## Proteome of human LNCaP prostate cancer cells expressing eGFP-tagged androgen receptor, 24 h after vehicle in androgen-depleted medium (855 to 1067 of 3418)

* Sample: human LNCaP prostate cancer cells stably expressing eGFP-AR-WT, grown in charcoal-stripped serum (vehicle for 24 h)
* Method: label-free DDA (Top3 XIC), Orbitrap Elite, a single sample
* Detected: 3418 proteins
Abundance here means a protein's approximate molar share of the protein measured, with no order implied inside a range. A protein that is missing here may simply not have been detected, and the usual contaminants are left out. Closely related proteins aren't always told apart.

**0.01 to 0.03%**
{"Gene": "ABCB6", "Protein name": "ATP-binding cassette sub-family B member 6"}
{"Gene": "ABCD3", "Protein name": "ATP-binding cassette sub-family D member 3"}
{"Gene": "ABCF1", "Protein name": "ATP-binding cassette sub-family F member 1"}
{"Gene": "ACTL6A", "Protein name": "Actin-like protein 6A"}
{"Gene": "ACTR1A", "Protein name": "Alpha-centractin"}
{"Gene": "ADD1", "Protein name": "Alpha-adducin"}
{"Gene": "AHCYL1", "Protein name": "S-adenosylhomocysteine hydrolase-like protein 1"}
{"Gene": "AIMP2", "Protein name": "Aminoacyl tRNA synthase complex-interacting multifunctional protein 2"}
{"Gene": "AK1", "Protein name": "Adenylate kinase isoenzyme 1"}
{"Gene": "ALCAM", "Protein name": "CD166 antigen"}
{"Gene": "AP2A2", "Protein name": "AP-2 complex subunit alpha-2"}
{"Gene": "AP2B1", "Protein name": "AP-2 complex subunit beta"}
{"Gene": "ASAH1", "Protein name": "Acid ceramidase"}
{"Gene": "ATP5MG", "Protein name": "ATP synthase F(0) complex subunit g, mitochondrial"}
{"Gene": "ATP5PB", "Protein name": "ATP synthase peripheral stalk subunit b, mitochondrial"}
{"Gene": "ATXN2L", "Protein name": "Ataxin-2-like protein"}
{"Gene": "BCAT2", "Protein name": "Branched-chain-amino-acid aminotransferase, mitochondrial"}
{"Gene": "BOP1", "Protein name": "Ribosome biogenesis protein BOP1"}
{"Gene": "BPNT1", "Protein name": "3'(2'),5'-bisphosphate nucleotidase 1"}
{"Gene": "BTF3L4", "Protein name": "Transcription factor BTF3 homolog 4"}
{"Gene": "CAPNS1", "Protein name": "Calpain small subunit 1"}
{"Gene": "CBSL", "Protein name": "Cystathionine beta-synthase-like protein"}
{"Gene": "CD9", "Protein name": "CD9 antigen"}
{"Gene": "CDC42", "Protein name": "Cell division control protein 42 homolog"}
{"Gene": "CDC73", "Protein name": "Parafibromin"}
{"Gene": "CHORDC1", "Protein name": "Cysteine and histidine-rich domain-containing protein 1"}
{"Gene": "CIRBP", "Protein name": "Cold-inducible RNA-binding protein"}
{"Gene": "CLPB", "Protein name": "Mitochondrial disaggregase"}
{"Gene": "CLPP", "Protein name": "ATP-dependent Clp protease proteolytic subunit, mitochondrial"}
{"Gene": "CLUH", "Protein name": "Clustered mitochondria protein homolog"}
{"Gene": "CNP", "Protein name": "2',3'-cyclic-nucleotide 3'-phosphodiesterase"}
{"Gene": "COMT", "Protein name": "Catechol O-methyltransferase"}
{"Gene": "COX6B1", "Protein name": "Cytochrome c oxidase subunit 6B1"}
{"Gene": "CPSF6", "Protein name": "Cleavage and polyadenylation specificity factor subunit 6"}
{"Gene": "CTSB", "Protein name": "Cathepsin B"}
{"Gene": "CTSZ", "Protein name": "Cathepsin Z"}
{"Gene": "CYB5R3", "Protein name": "NADH-cytochrome b5 reductase 3"}
{"Gene": "CYCS", "Protein name": "Cytochrome c"}
{"Gene": "DARS2", "Protein name": "Aspartate--tRNA ligase, mitochondrial"}
{"Gene": "DCTN1", "Protein name": "Dynactin subunit 1"}
{"Gene": "DCTN2", "Protein name": "Dynactin subunit 2"}
{"Gene": "DDAH1", "Protein name": "N(G),N(G)-dimethylarginine dimethylaminohydrolase 1"}
{"Gene": "DDOST", "Protein name": "Dolichyl-diphosphooligosaccharide--protein glycosyltransferase 48 kDa subunit"}
{"Gene": "DDX42", "Protein name": "ATP-dependent RNA helicase DDX42"}
{"Gene": "DEK", "Protein name": "Protein DEK"}
{"Gene": "DHRS4", "Protein name": "Dehydrogenase/reductase SDR family member 4"}
{"Gene": "DHX36", "Protein name": "ATP-dependent DNA/RNA helicase DHX36"}
{"Gene": "DIDO1", "Protein name": "Death-inducer obliterator 1"}
{"Gene": "DNAJA1", "Protein name": "DnaJ homolog subfamily A member 1"}
{"Gene": "DPYSL2", "Protein name": "Dihydropyrimidinase-related protein 2"}
{"Gene": "EBNA1BP2", "Protein name": "Probable rRNA-processing protein EBP2"}
{"Gene": "ECPAS", "Protein name": "Proteasome adapter and scaffold protein ECM29"}
{"Gene": "EIF1AY", "Protein name": "Eukaryotic translation initiation factor 1A, Y-chromosomal"}
{"Gene": "EIF3E", "Protein name": "Eukaryotic translation initiation factor 3 subunit E"}
{"Gene": "EIF3H", "Protein name": "Eukaryotic translation initiation factor 3 subunit H"}
{"Gene": "EIF3K", "Protein name": "Eukaryotic translation initiation factor 3 subunit K"}
{"Gene": "EIF4E", "Protein name": "Eukaryotic translation initiation factor 4E"}
{"Gene": "ELOB", "Protein name": "Elongin-B"}
{"Gene": "EMC1", "Protein name": "ER membrane protein complex subunit 1"}
{"Gene": "EMG1", "Protein name": "Ribosomal RNA small subunit methyltransferase NEP1"}
{"Gene": "ESYT1", "Protein name": "Extended synaptotagmin-1"}
{"Gene": "EZR", "Protein name": "Ezrin"}
{"Gene": "FARSA", "Protein name": "Phenylalanine--tRNA ligase alpha subunit"}
{"Gene": "FKBP1A", "Protein name": "Peptidyl-prolyl cis-trans isomerase FKBP1A"}
{"Gene": "FKBP8", "Protein name": "Peptidyl-prolyl cis-trans isomerase FKBP8"}
{"Gene": "FUBP3", "Protein name": "Far upstream element-binding protein 3"}
{"Gene": "FXR2", "Protein name": "RNA-binding protein FXR2"}
{"Gene": "G3BP1", "Protein name": "Ras GTPase-activating protein-binding protein 1"}
{"Gene": "G3BP2", "Protein name": "Ras GTPase-activating protein-binding protein 2"}
{"Gene": "GAA", "Protein name": "Lysosomal alpha-glucosidase"}
{"Gene": "GGH", "Protein name": "Gamma-glutamyl hydrolase"}
{"Gene": "GLRX3", "Protein name": "Glutaredoxin-3"}
{"Gene": "GNAI1", "Protein name": "Guanine nucleotide-binding protein G(i) subunit alpha-1"}
{"Gene": "GNB2", "Protein name": "Guanine nucleotide-binding protein G(I)/G(S)/G(T) subunit beta-2"}
{"Gene": "GNS", "Protein name": "N-acetylglucosamine-6-sulfatase"}
{"Gene": "H2AC21", "Protein name": "Histone H2A type 2-B"}
{"Gene": "HCFC1", "Protein name": "Host cell factor 1"}
{"Gene": "HDAC2", "Protein name": "Histone deacetylase 2"}
{"Gene": "HEATR1", "Protein name": "HEAT repeat-containing protein 1"}
{"Gene": "HINT2", "Protein name": "Adenosine 5'-monophosphoramidase HINT2"}
{"Gene": "HLA-C", "Protein name": "HLA class I histocompatibility antigen, C alpha chain"}
{"Gene": "HMGCS1", "Protein name": "Hydroxymethylglutaryl-CoA synthase, cytoplasmic"}
{"Gene": "HMGCS2", "Protein name": "Hydroxymethylglutaryl-CoA synthase, mitochondrial"}
{"Gene": "HNRNPH2", "Protein name": "Heterogeneous nuclear ribonucleoprotein H2"}
{"Gene": "HNRNPH3", "Protein name": "Heterogeneous nuclear ribonucleoprotein H3"}
{"Gene": "HSPA4L", "Protein name": "Heat shock 70 kDa protein 4L"}
{"Gene": "IPO7", "Protein name": "Importin-7"}
{"Gene": "KDM1A", "Protein name": "Lysine-specific histone demethylase 1A"}
{"Gene": "KLC1", "Protein name": "Kinesin light chain 1"}
{"Gene": "KPNA2", "Protein name": "Importin subunit alpha-1"}
{"Gene": "LAD1", "Protein name": "Ladinin-1"}
{"Gene": "LARS2", "Protein name": "Leucine--tRNA ligase, mitochondrial"}
{"Gene": "LRRC47", "Protein name": "Leucine-rich repeat-containing protein 47"}
{"Gene": "LTA4H", "Protein name": "Leukotriene A-4 hydrolase"}
{"Gene": "LYPLA1", "Protein name": "Acyl-protein thioesterase 1"}
{"Gene": "MAGED2", "Protein name": "Melanoma-associated antigen D2"}
{"Gene": "MAP2", "Protein name": "Microtubule-associated protein 2"}
{"Gene": "MAPK1", "Protein name": "Mitogen-activated protein kinase 1"}
{"Gene": "MBOAT7", "Protein name": "Membrane-bound acylglycerophosphatidylinositol O-acyltransferase MBOAT7"}
{"Gene": "MCM5", "Protein name": "DNA replication licensing factor MCM5"}
{"Gene": "MLYCD", "Protein name": "Malonyl-CoA decarboxylase, mitochondrial"}
{"Gene": "MRPS16", "Protein name": "Small ribosomal subunit protein bS16m"}
{"Gene": "MYO15A", "Protein name": "Unconventional myosin-XV"}
{"Gene": "NACA", "Protein name": "Nascent polypeptide-associated complex subunit alpha"}
{"Gene": "NANS", "Protein name": "N-acetylneuraminate-9-phosphate synthase"}
{"Gene": "NAPRT", "Protein name": "Nicotinate phosphoribosyltransferase"}
{"Gene": "NCBP3", "Protein name": "Nuclear cap-binding protein subunit 3"}
{"Gene": "NCSTN", "Protein name": "Nicastrin"}
{"Gene": "NDUFS2", "Protein name": "NADH dehydrogenase [ubiquinone] iron-sulfur protein 2, mitochondrial"}
{"Gene": "NFIX", "Protein name": "Nuclear factor 1 X-type"}
{"Gene": "NIFK", "Protein name": "MKI67 FHA domain-interacting nucleolar phosphoprotein"}
{"Gene": "NIPSNAP2", "Protein name": "Protein NipSnap homolog 2"}
{"Gene": "NLN", "Protein name": "Neurolysin, mitochondrial"}
{"Gene": "NOL7", "Protein name": "U3 small nucleolar RNA-associated protein NOL7"}
{"Gene": "NPC2", "Protein name": "NPC intracellular cholesterol transporter 2"}
{"Gene": "NQO1", "Protein name": "NAD(P)H dehydrogenase [quinone] 1"}
{"Gene": "NUCKS1", "Protein name": "Nuclear ubiquitous casein and cyclin-dependent kinase substrate 1"}
{"Gene": "NUP214", "Protein name": "Nuclear pore complex protein Nup214"}
{"Gene": "NUP98", "Protein name": "Nuclear pore complex protein Nup98-Nup96"}
{"Gene": "P4HA1", "Protein name": "Prolyl 4-hydroxylase subunit alpha-1"}
{"Gene": "PABPC4", "Protein name": "Polyadenylate-binding protein 4"}
{"Gene": "PABPN1", "Protein name": "Polyadenylate-binding protein 2"}
{"Gene": "PACSIN2", "Protein name": "Protein kinase C and casein kinase substrate in neurons protein 2"}
{"Gene": "PAFAH1B1", "Protein name": "Platelet-activating factor acetylhydrolase IB subunit beta"}
{"Gene": "PAFAH1B3", "Protein name": "Platelet-activating factor acetylhydrolase IB subunit alpha1"}
{"Gene": "PDHX", "Protein name": "Pyruvate dehydrogenase protein X component, mitochondrial"}
{"Gene": "PDLIM5", "Protein name": "PDZ and LIM domain protein 5"}
{"Gene": "PFKP", "Protein name": "ATP-dependent 6-phosphofructokinase, platelet type"}
{"Gene": "PHPT1", "Protein name": "14 kDa phosphohistidine phosphatase"}
{"Gene": "PKN1", "Protein name": "Serine/threonine-protein kinase N1"}
{"Gene": "PNPO", "Protein name": "Pyridoxine-5'-phosphate oxidase"}
{"Gene": "PNPT1", "Protein name": "Polyribonucleotide nucleotidyltransferase 1, mitochondrial"}
{"Gene": "PPIL3", "Protein name": "Peptidyl-prolyl cis-trans isomerase-like 3"}
{"Gene": "PPME1", "Protein name": "Protein phosphatase methylesterase 1"}
{"Gene": "PPP1R12A", "Protein name": "Protein phosphatase 1 regulatory subunit 12A"}
{"Gene": "PPP2CB", "Protein name": "Serine/threonine-protein phosphatase 2A catalytic subunit beta isoform"}
{"Gene": "PPP3CA", "Protein name": "Protein phosphatase 3 catalytic subunit alpha"}
{"Gene": "PPP3R1", "Protein name": "Calcineurin subunit B type 1"}
{"Gene": "PRPF6", "Protein name": "Pre-mRNA-processing factor 6"}
{"Gene": "PRPS1", "Protein name": "Ribose-phosphate pyrophosphokinase 1"}
{"Gene": "PSMA2", "Protein name": "Proteasome subunit alpha type-2"}
{"Gene": "PSMB2", "Protein name": "Proteasome subunit beta type-2"}
{"Gene": "PSMD12", "Protein name": "26S proteasome non-ATPase regulatory subunit 12"}
{"Gene": "PSMD7", "Protein name": "26S proteasome non-ATPase regulatory subunit 7"}
{"Gene": "PSME3", "Protein name": "Proteasome activator complex subunit 3"}
{"Gene": "PSPC1", "Protein name": "Paraspeckle component 1"}
{"Gene": "PYCR3", "Protein name": "Pyrroline-5-carboxylate reductase 3"}
{"Gene": "RAB1B", "Protein name": "Ras-related protein Rab-1B"}
{"Gene": "RAB2A", "Protein name": "Ras-related protein Rab-2A"}
{"Gene": "RBM10", "Protein name": "RNA-binding protein 10"}
{"Gene": "RBM25", "Protein name": "RNA-binding protein 25"}
{"Gene": "RCN1", "Protein name": "Reticulocalbin-1"}
{"Gene": "RCN2", "Protein name": "Reticulocalbin-2"}
{"Gene": "RPL32", "Protein name": "Large ribosomal subunit protein eL32"}
{"Gene": "RPL36A", "Protein name": "Large ribosomal subunit protein eL42"}
{"Gene": "RPL37A", "Protein name": "Large ribosomal subunit protein eL43"}
{"Gene": "RPLP1", "Protein name": "Large ribosomal subunit protein P1"}
{"Gene": "RPS26", "Protein name": "Small ribosomal subunit protein eS26"}
{"Gene": "RRP12", "Protein name": "RRP12-like protein"}
{"Gene": "RRP9", "Protein name": "U3 small nucleolar RNA-interacting protein 2"}
{"Gene": "SACM1L", "Protein name": "Phosphatidylinositol-3-phosphatase SAC1"}
{"Gene": "SART1", "Protein name": "U4/U6.U5 tri-snRNP-associated protein 1"}
{"Gene": "SART3", "Protein name": "Spliceosome associated factor 3, U4/U6 recycling protein"}
{"Gene": "SCFD1", "Protein name": "Sec1 family domain-containing protein 1"}
{"Gene": "SDF4", "Protein name": "45 kDa calcium-binding protein"}
{"Gene": "SEC13", "Protein name": "Protein SEC13 homolog"}
{"Gene": "SEC22B", "Protein name": "Vesicle-trafficking protein SEC22b"}
{"Gene": "SF3A3", "Protein name": "Splicing factor 3A subunit 3"}
{"Gene": "SLC12A2", "Protein name": "Solute carrier family 12 member 2"}
{"Gene": "SLC3A2", "Protein name": "Amino acid transporter heavy chain SLC3A2"}
{"Gene": "SLTM", "Protein name": "SAFB-like transcription modulator"}
{"Gene": "SMARCE1", "Protein name": "SWI/SNF-related matrix-associated actin-dependent regulator of chromatin subfamily E member 1"}
{"Gene": "SMC4", "Protein name": "Structural maintenance of chromosomes protein 4"}
{"Gene": "SMCHD1", "Protein name": "Structural maintenance of chromosomes flexible hinge domain-containing protein 1"}
{"Gene": "SMU1", "Protein name": "WD40 repeat-containing protein SMU1"}
{"Gene": "SNRPA", "Protein name": "U1 small nuclear ribonucleoprotein A"}
{"Gene": "SNRPD3", "Protein name": "Small nuclear ribonucleoprotein Sm D3"}
{"Gene": "SNTB2", "Protein name": "Beta-2-syntrophin"}
{"Gene": "SNX2", "Protein name": "Sorting nexin-2"}
{"Gene": "SPR", "Protein name": "Sepiapterin reductase"}
{"Gene": "SQOR", "Protein name": "Sulfide:quinone oxidoreductase, mitochondrial"}
{"Gene": "SSRP1", "Protein name": "FACT complex subunit SSRP1"}
{"Gene": "STIM1", "Protein name": "Stromal interaction molecule 1"}
{"Gene": "TBCA", "Protein name": "Tubulin-specific chaperone A"}
{"Gene": "TBCB", "Protein name": "Tubulin-folding cofactor B"}
{"Gene": "TBL2", "Protein name": "Transducin beta-like protein 2"}
{"Gene": "TBL3", "Protein name": "Transducin beta-like protein 3"}
{"Gene": "TCEA1", "Protein name": "Transcription elongation factor A protein 1"}
{"Gene": "TIMM8B", "Protein name": "Mitochondrial import inner membrane translocase subunit Tim8 B"}
{"Gene": "TM9SF3", "Protein name": "Transmembrane 9 superfamily member 3"}
{"Gene": "TMED10", "Protein name": "Transmembrane emp24 domain-containing protein 10"}
{"Gene": "TMEM33", "Protein name": "Transmembrane protein 33"}
{"Gene": "TOMM22", "Protein name": "Mitochondrial import receptor subunit TOM22 homolog"}
{"Gene": "TPD52L2", "Protein name": "Tumor protein D54"}
{"Gene": "TPP2", "Protein name": "Tripeptidyl-peptidase 2"}
{"Gene": "TRA2B", "Protein name": "Transformer-2 protein homolog beta"}
{"Gene": "TXNDC5", "Protein name": "Thioredoxin domain-containing protein 5"}
{"Gene": "TXNRD2", "Protein name": "Thioredoxin reductase 2, mitochondrial"}
{"Gene": "U2SURP", "Protein name": "U2 snRNP-associated SURP motif-containing protein"}
{"Gene": "UAP1", "Protein name": "UDP-N-acetylhexosamine pyrophosphorylase"}
{"Gene": "UBA2", "Protein name": "SUMO-activating enzyme subunit 2"}
{"Gene": "UBA6", "Protein name": "Ubiquitin-like modifier-activating enzyme 6"}
{"Gene": "UBE2D3", "Protein name": "Ubiquitin-conjugating enzyme E2 D3"}
{"Gene": "UGGT1", "Protein name": "UDP-glucose:glycoprotein glucosyltransferase 1"}
{"Gene": "USP7", "Protein name": "Ubiquitin carboxyl-terminal hydrolase 7"}
{"Gene": "WARS1", "Protein name": "Tryptophan--tRNA ligase, cytoplasmic"}
{"Gene": "WDR12", "Protein name": "Ribosome biogenesis protein WDR12"}
{"Gene": "WDR77", "Protein name": "Methylosome protein WDR77"}
{"Gene": "XPNPEP1", "Protein name": "Xaa-Pro aminopeptidase 1"}
{"Gene": "XRN2", "Protein name": "5'-3' exoribonuclease 2"}
{"Gene": "YLPM1", "Protein name": "YLP motif-containing protein 1"}
{"Gene": "YTHDF2", "Protein name": "YTH domain-containing family protein 2"}
{"Gene": "ZRANB2", "Protein name": "Zinc finger Ran-binding domain-containing protein 2"}